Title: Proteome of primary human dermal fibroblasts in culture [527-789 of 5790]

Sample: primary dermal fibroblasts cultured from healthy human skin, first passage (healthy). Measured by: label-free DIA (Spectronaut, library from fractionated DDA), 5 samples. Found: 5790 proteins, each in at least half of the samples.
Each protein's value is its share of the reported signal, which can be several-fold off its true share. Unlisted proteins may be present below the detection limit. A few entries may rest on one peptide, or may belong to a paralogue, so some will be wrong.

Rank	Gene name	Protein	Abundance (%)	Detected in
527	LOXL3	Lysyl oxidase homolog 3	0.027	5/5
528	MTPN	Myotrophin	0.027	5/5
529	PDAP1	28 kDa heat- and acid-stable phosphoprotein	0.027	5/5
530	HDLBP	Vigilin	0.027	5/5
531	PHGDH	D-3-phosphoglycerate dehydrogenase	0.027	5/5
532	GSPT1	Eukaryotic peptide chain release factor GTP-binding subunit ERF3A	0.026	5/5
533	CORO1B	Coronin-1B	0.026	5/5
534	ATP5PF	ATP synthase peripheral stalk subunit F6, mitochondrial	0.026	5/5
535	PCBP2	Poly(rC)-binding protein 2	0.026	5/5
536	PYGB	Glycogen phosphorylase, brain form	0.026	5/5
537	DARS1	Aspartate--tRNA ligase, cytoplasmic	0.026	5/5
538	CFL1	Cofilin-1	0.026	5/5
539	ARHGAP1	Rho GTPase-activating protein 1	0.026	5/5
540	MMP14	Matrix metalloproteinase-14	0.026	5/5
541	AIMP1	Aminoacyl tRNA synthase complex-interacting multifunctional protein 1	0.026	5/5
542	AK1	Adenylate kinase isoenzyme 1	0.026	5/5
543	RPL23A	Large ribosomal subunit protein uL23	0.026	5/5
544	NIBAN2	Protein Niban 2	0.026	5/5
545	COX7A2	Cytochrome c oxidase subunit 7A2, mitochondrial	0.026	5/5
546	ESD	S-formylglutathione hydrolase	0.026	5/5
547	ATP6V0D1	V-type proton ATPase subunit d 1	0.026	5/5
548	ETFA	Electron transfer flavoprotein subunit alpha, mitochondrial	0.026	5/5
549	SRSF2	Serine/arginine-rich splicing factor 2	0.026	5/5
550	SPCS3	Signal peptidase complex subunit 3	0.025	5/5
551	ACAA2	3-ketoacyl-CoA thiolase, mitochondrial	0.025	5/5
552	GNB1	Guanine nucleotide-binding protein G(I)/G(S)/G(T) subunit beta-1	0.025	5/5
553	KHDRBS1	KH domain-containing, RNA-binding, signal transduction-associated protein 1	0.025	5/5
554	EIF3A	Eukaryotic translation initiation factor 3 subunit A	0.025	5/5
555	H3BN98	40S ribosomal protein S15a	0.025	5/5
556	UFM1	Ubiquitin-fold modifier 1	0.025	5/5
557	HSPB6	Heat shock protein beta-6	0.025	5/5
558	HDAC2	Histone deacetylase 2	0.025	5/5
559	ACP1	Low molecular weight phosphotyrosine protein phosphatase	0.025	5/5
560	CNTNAP5	Contactin-associated protein-like 5	0.025	5/5
561	CYFIP1	Cytoplasmic FMR1-interacting protein 1	0.025	5/5
562	PA2G4	Proliferation-associated protein 2G4	0.025	5/5
563	DDX50	ATP-dependent RNA helicase DDX50	0.025	5/5
564	ERP44	Endoplasmic reticulum resident protein 44	0.025	5/5
565	RAB3A	Ras-related protein Rab-3A	0.025	5/5
566	GBE1	1,4-alpha-glucan-branching enzyme	0.025	5/5
567	TMPO	Thymopoietin	0.025	5/5
568	CAPN1	Calpain-1 catalytic subunit	0.025	5/5
569	WDR7	WD repeat-containing protein 7	0.025	5/5
570	SENP7	Sentrin-specific protease 7	0.025	5/5
571	EIF4E	Eukaryotic translation initiation factor 4E	0.025	5/5
572	KIF5B	Kinesin-1 heavy chain	0.025	5/5
573	PSMA2	Proteasome subunit alpha type-2	0.025	5/5
574	PLIN3	Perilipin-3	0.025	5/5
575	B2M	Beta-2-microglobulin	0.025	5/5
576	APRT	Adenine phosphoribosyltransferase	0.025	5/5
577	SPARC	SPARC	0.025	5/5
578	HMGA1	High mobility group protein HMG-I/HMG-Y	0.025	5/5
579	SCARB2	Lysosome membrane protein 2	0.025	5/5
580	NANS	N-acetylneuraminate-9-phosphate synthase	0.025	5/5
581	MRC2	C-type mannose receptor 2	0.024	5/5
582	SAFB	Scaffold attachment factor B1	0.024	5/5
583	HMGB2	High mobility group protein B2	0.024	5/5
584	ELOC	Elongin-C	0.024	5/5
585	AP2A1	AP-2 complex subunit alpha-1	0.024	5/5
586	RPL30	Large ribosomal subunit protein eL30	0.024	5/5
587	TAGLN	Transgelin	0.024	5/5
588	HYOU1	Hypoxia up-regulated protein 1	0.024	5/5
589	DSTN	Destrin	0.024	5/5
590	DAB2	Disabled homolog 2	0.024	5/5
591	EIF3C	Eukaryotic translation initiation factor 3 subunit C	0.024	5/5
592	PPIC	Peptidyl-prolyl cis-trans isomerase C	0.024	5/5
593	CPNE3	Copine-3	0.024	5/5
594	ARHGEF15	Rho guanine nucleotide exchange factor 15	0.024	5/5
595	PCBP1	Poly(rC)-binding protein 1	0.024	5/5
596	PLD3	5'-3' exonuclease PLD3	0.024	5/5
597	RHOC	Rho-related GTP-binding protein RhoC	0.024	5/5
598	UBE2Z	Ubiquitin-conjugating enzyme E2 Z	0.024	5/5
599	EIF3F	Eukaryotic translation initiation factor 3 subunit F	0.024	5/5
600	LRPAP1	Alpha-2-macroglobulin receptor-associated protein	0.024	5/5
601	SEC13	Protein SEC13 homolog	0.024	5/5
602	MTCH2	Mitochondrial carrier homolog 2	0.024	5/5
603	MYO1C	Unconventional myosin-Ic	0.024	5/5
604	SURF4	Surfeit locus protein 4	0.024	5/5
605	PDLIM4	PDZ and LIM domain protein 4	0.024	5/5
606	ATR	Serine/threonine-protein kinase ATR	0.023	5/5
607	DYNC1H1	Cytoplasmic dynein 1 heavy chain 1	0.023	5/5
608	CRABP2	Cellular retinoic acid-binding protein 2	0.023	5/5
609	TMED10	Transmembrane emp24 domain-containing protein 10	0.023	5/5
610	PSMA7	Proteasome subunit alpha type-7	0.023	5/5
611	ATP2A2	Sarcoplasmic/endoplasmic reticulum calcium ATPase 2	0.023	5/5
612	SERPINB9	Serpin B9	0.023	5/5
613	PSMC2	26S proteasome regulatory subunit 7	0.023	5/5
614	ANP32A	Acidic leucine-rich nuclear phosphoprotein 32 family member A	0.023	5/5
615	HNRNPH3	Heterogeneous nuclear ribonucleoprotein H3	0.023	5/5
616	ARL3	ADP-ribosylation factor-like protein 3	0.023	5/5
617	SEC61B	Protein transport protein Sec61 subunit beta	0.023	5/5
618	PRAF2	PRA1 family protein 2	0.023	5/5
619	KRT73	Keratin, type II cytoskeletal 73	0.023	5/5
620	PPP1CB	Serine/threonine-protein phosphatase PP1-beta catalytic subunit	0.023	5/5
621	ITGA5	Integrin alpha-5	0.023	5/5
622	UFD1	Ubiquitin recognition factor in ER-associated degradation protein 1	0.023	5/5
623	KRAS	GTPase KRas	0.023	5/5
624	GNS	N-acetylglucosamine-6-sulfatase	0.023	5/5
625	ATP5PO	ATP synthase peripheral stalk subunit OSCP, mitochondrial	0.023	5/5
626	SRSF6	Serine/arginine-rich splicing factor 6	0.023	5/5
627	TNPO1	Transportin-1	0.023	5/5
628	GART	Trifunctional purine biosynthetic protein adenosine-3	0.023	5/5
629	PABPN1	Polyadenylate-binding protein 2	0.023	5/5
630	PSMD8	26S proteasome non-ATPase regulatory subunit 8	0.023	5/5
631	TOMM40	Mitochondrial import receptor subunit TOM40 homolog	0.023	5/5
632	SEPTIN11	Septin-11	0.023	5/5
633	PSMF1	Proteasome inhibitor PI31 subunit	0.022	5/5
634	IMPDH2	Inosine-5'-monophosphate dehydrogenase 2	0.022	5/5
635	UBA2	SUMO-activating enzyme subunit 2	0.022	5/5
636	RAB6A	Ras-related protein Rab-6A	0.022	5/5
637	HNRNPF	Heterogeneous nuclear ribonucleoprotein F	0.022	5/5
638	ILF3	Interleukin enhancer-binding factor 3	0.022	5/5
639	MYH11	Myosin-11	0.022	5/5
640	RAB7A	Ras-related protein Rab-7a	0.022	5/5
641	FMN1	Formin-1	0.022	5/5
642	DLD	Dihydrolipoyl dehydrogenase, mitochondrial	0.022	5/5
643	HNRNPM	Heterogeneous nuclear ribonucleoprotein M	0.022	5/5
644	SNX3	Sorting nexin-3	0.022	5/5
645	PON2	Serum paraoxonase/arylesterase 2	0.022	5/5
646	SEPTIN9	Septin-9	0.022	5/5
647	SNX12	Sorting nexin-12	0.022	5/5
648	VAMP3	Vesicle-associated membrane protein 3	0.022	5/5
649	EIF4G2	Eukaryotic translation initiation factor 4 gamma 2	0.022	5/5
650	S100A16	Protein S100-A16	0.022	5/5
651	FKBP3	Peptidyl-prolyl cis-trans isomerase FKBP3	0.022	5/5
652	UBE2N	Ubiquitin-conjugating enzyme E2 N	0.022	5/5
653	LRRC15	Leucine-rich repeat-containing protein 15	0.022	5/5
654	VPS26A	Vacuolar protein sorting-associated protein 26A	0.022	5/5
655	GNL1	Guanine nucleotide-binding protein-like 1	0.022	5/5
656	RAB18	Ras-related protein Rab-18	0.022	5/5
657	AKR1A1	Aldo-keto reductase family 1 member A1	0.022	5/5
658	CARHSP1	Calcium-regulated heat-stable protein 1	0.021	5/5
659	THRAP3	Thyroid hormone receptor-associated protein 3	0.021	5/5
660	SYPL1	Synaptophysin-like protein 1	0.021	5/5
661	PKM		0.021	5/5
662	RPL38	Large ribosomal subunit protein eL38	0.021	5/5
663	NCEH1	Neutral cholesterol ester hydrolase 1	0.021	5/5
664	ARPC2	Actin-related protein 2/3 complex subunit 2	0.021	5/5
665	CAV2	Caveolin-2	0.021	5/5
666	TRA2B	Transformer-2 protein homolog beta	0.021	5/5
667	POR	NADPH--cytochrome P450 reductase	0.021	5/5
668	AHCYL1	S-adenosylhomocysteine hydrolase-like protein 1	0.021	5/5
669	SSRP1	FACT complex subunit SSRP1	0.021	5/5
670	GNAI2	Guanine nucleotide-binding protein G(i) subunit alpha-2	0.021	5/5
671	CD276	CD276 antigen	0.021	5/5
672	MDH1	Malate dehydrogenase, cytoplasmic	0.021	5/5
673	NSDHL	Sterol-4-alpha-carboxylate 3-dehydrogenase, decarboxylating	0.021	5/5
674	CCT2	T-complex protein 1 subunit beta	0.021	5/5
675	PFDN2	Prefoldin subunit 2	0.021	5/5
676	CNN3	Calponin-3	0.021	5/5
677	GET3	ATPase GET3	0.021	5/5
678	MAP1A	Microtubule associated protein 1A	0.021	5/5
679	ESYT1	Extended synaptotagmin-1	0.021	5/5
680	CALM1/CALM2/CALM3	Calmodulin-1	0.021	5/5
681	CBX3	Chromobox protein homolog 3	0.021	5/5
682	OSTC	Oligosaccharyltransferase complex subunit OSTC	0.021	5/5
683	POFUT1	GDP-fucose protein O-fucosyltransferase 1	0.021	5/5
684	LOC400499	Vitellogenin domain-containing protein	0.021	5/5
685	PRR14L	Protein PRR14L	0.021	5/5
686	ZNF207	BUB3-interacting and GLEBS motif-containing protein ZNF207	0.021	5/5
687	DNAJB11	DnaJ homolog subfamily B member 11	0.021	5/5
688	USP5	Ubiquitin carboxyl-terminal hydrolase 5	0.021	5/5
689	HSPA4	Heat shock 70 kDa protein 4	0.021	5/5
690	BAX	Apoptosis regulator BAX	0.021	5/5
691	ALDOC	Fructose-bisphosphate aldolase C	0.021	5/5
692	NMT1	Glycylpeptide N-tetradecanoyltransferase 1	0.021	5/5
693	NARS1	Asparagine--tRNA ligase, cytoplasmic	0.021	5/5
694	PSME2	Proteasome activator complex subunit 2	0.021	5/5
695	RAC2	Ras-related C3 botulinum toxin substrate 2	0.021	5/5
696	RTN4		0.021	5/5
697	H1-0	Histone H1.0	0.021	5/5
698	CRIP2	Cysteine-rich protein 2	0.021	5/5
699	UQCRQ	Cytochrome b-c1 complex subunit 8	0.021	5/5
700	RAB10	Ras-related protein Rab-10	0.021	5/5
701	EIF1	Eukaryotic translation initiation factor 1	0.021	5/5
702	P3H1	Prolyl 3-hydroxylase 1	0.02	5/5
703	ATP2B1	Plasma membrane calcium-transporting ATPase 1	0.02	5/5
704	STOM	Stomatin	0.02	5/5
705	IGHG1	Immunoglobulin heavy constant gamma 1	0.02	5/5
706	LRRC47	Leucine-rich repeat-containing protein 47	0.02	5/5
707	MOGS	Mannosyl-oligosaccharide glucosidase	0.02	5/5
708	VTA1	Vacuolar protein sorting-associated protein VTA1 homolog	0.02	5/5
709	AMPD2	AMP deaminase 2	0.02	5/5
710	SPCS1	Signal peptidase complex subunit 1	0.02	5/5
711	TADA2A	Transcriptional adapter 2-alpha	0.02	5/5
712	PPP3CA	Protein phosphatase 3 catalytic subunit alpha	0.02	5/5
713	TMX3	Protein disulfide-isomerase TMX3	0.02	5/5
714	HARS2	Histidine--tRNA ligase, mitochondrial	0.02	5/5
715	COPS8	COP9 signalosome complex subunit 8	0.02	5/5
716	FTL	Ferritin light chain	0.02	5/5
717	EIF6	Eukaryotic translation initiation factor 6	0.02	5/5
718	ETHE1	Persulfide dioxygenase ETHE1, mitochondrial	0.02	5/5
719	MTCL2	Microtubule cross-linking factor 2	0.02	5/5
720	PSMB4	Proteasome subunit beta type-4	0.02	5/5
721	NONO	Non-POU domain-containing octamer-binding protein	0.02	5/5
722	UQCRFS1	Cytochrome b-c1 complex subunit Rieske, mitochondrial	0.02	5/5
723	ECHS1	Enoyl-CoA hydratase, mitochondrial	0.02	5/5
724	UROD	Uroporphyrinogen decarboxylase	0.02	5/5
725	NAP1L1	Nucleosome assembly protein 1-like 1	0.02	5/5
726	PDHA1	Pyruvate dehydrogenase E1 component subunit alpha, somatic form, mitochondrial	0.02	5/5
727	TUFM	Elongation factor Tu, mitochondrial	0.02	5/5
728	DDX21	Nucleolar RNA helicase 2	0.02	5/5
729	EIF2S2	Eukaryotic translation initiation factor 2 subunit 2	0.02	5/5
730	MAP4	Microtubule-associated protein	0.02	5/5
731	LSM7	U6 snRNA-associated Sm-like protein LSm7	0.02	5/5
732	ASRGL1	Isoaspartyl peptidase/L-asparaginase	0.02	5/5
733	LARS1	Leucine--tRNA ligase, cytoplasmic	0.02	5/5
734	SPTAN1	Spectrin alpha chain, non-erythrocytic 1	0.02	5/5
735	VPS29	Vacuolar protein sorting-associated protein 29	0.02	5/5
736	UGP2	UTP--glucose-1-phosphate uridylyltransferase	0.02	5/5
737	CALD1	Caldesmon	0.019	5/5
738	NUCB1	Nucleobindin-1	0.019	5/5
739	NPTN	Neuroplastin	0.019	5/5
740	SUCLG1	Succinate--CoA ligase [ADP/GDP-forming] subunit alpha, mitochondrial	0.019	5/5
741	TAGLN3	Transgelin-3	0.019	5/5
742	SH3GL1	Endophilin-A2	0.019	5/5
743	CRPPA	D-ribitol-5-phosphate cytidylyltransferase	0.019	5/5
744	NAGK	N-acetyl-D-glucosamine kinase	0.019	5/5
745	LIMS1		0.019	4/5
746	GCN1	Stalled ribosome sensor GCN1	0.019	5/5
747	DECR1	2,4-dienoyl-CoA reductase [(3E)-enoyl-CoA-producing], mitochondrial	0.019	5/5
748	DDT	D-dopachrome decarboxylase	0.019	5/5
749	WARS1	Tryptophan--tRNA ligase, cytoplasmic	0.019	5/5
750	NSF	Vesicle-fusing ATPase	0.019	5/5
751	TXNDC17	Thioredoxin domain-containing protein 17	0.019	5/5
752	PSPC1	Paraspeckle component 1	0.019	5/5
753	PPP1R14B	Protein phosphatase 1 regulatory subunit 14B	0.019	5/5
754	MFHAS1	Malignant fibrous histiocytoma-amplified sequence 1	0.019	5/5
755	UCHL1	Ubiquitin carboxyl-terminal hydrolase isozyme L1	0.019	5/5
756	PSMA5	Proteasome subunit alpha type-5	0.019	5/5
757	RNPEPL1	Aminopeptidase RNPEPL1	0.019	5/5
758	SEC11A	Signal peptidase complex catalytic subunit SEC11A	0.019	5/5
759	RARS1	Arginine--tRNA ligase, cytoplasmic	0.019	5/5
760	LARP1	La-related protein 1	0.019	5/5
761	ADK	Adenosine kinase	0.019	5/5
762	HSD17B4	Peroxisomal multifunctional enzyme type 2	0.019	5/5
763	KMT2C	Histone-lysine N-methyltransferase 2C	0.019	4/5
764	TMEM263	Transmembrane protein 263	0.019	5/5
765	SDHB	Succinate dehydrogenase [ubiquinone] iron-sulfur subunit, mitochondrial	0.019	5/5
766	ILK	Scaffold protein ILK	0.019	5/5
767	UQCRB	Cytochrome b-c1 complex subunit 7	0.019	5/5
768	PLOD3	Multifunctional procollagen lysine hydroxylase and glycosyltransferase LH3	0.019	5/5
769	HNRNPL	Heterogeneous nuclear ribonucleoprotein L	0.019	5/5
770	PAFAH1B2	Platelet-activating factor acetylhydrolase IB subunit alpha2	0.019	5/5
771	MTHFD1	C-1-tetrahydrofolate synthase, cytoplasmic	0.019	5/5
772	TMED2	Transmembrane emp24 domain-containing protein 2	0.019	5/5
773	EIF2S1	Eukaryotic translation initiation factor 2 subunit 1	0.019	5/5
774	ACAT1	Acetyl-CoA acetyltransferase, mitochondrial	0.019	5/5
775	SNTB2	Beta-2-syntrophin	0.019	5/5
776	LMNB2	Lamin-B2	0.018	5/5
777	DYNLRB1	Dynein light chain roadblock-type 1	0.018	5/5
778	DDX3X	ATP-dependent RNA helicase DDX3X	0.018	5/5
779	TALDO1	Transaldolase	0.018	5/5
780	JPT2	Jupiter microtubule associated homolog 2	0.018	5/5
781	SCYL1	N-terminal kinase-like protein	0.018	5/5
782	FKBP11	Peptidyl-prolyl cis-trans isomerase FKBP11	0.018	5/5
783	MFSD12	Major facilitator superfamily domain-containing protein 12	0.018	5/5
784	SMS	Spermine synthase	0.018	5/5
785	AKR7A2	Aflatoxin B1 aldehyde reductase member 2	0.018	5/5
786	PZP	Pregnancy zone protein	0.018	5/5
787	PFKP	ATP-dependent 6-phosphofructokinase, platelet type	0.018	5/5
788	ALYREF	THO complex subunit 4	0.018	5/5
789	P3H3	Prolyl 3-hydroxylase 3	0.018	5/5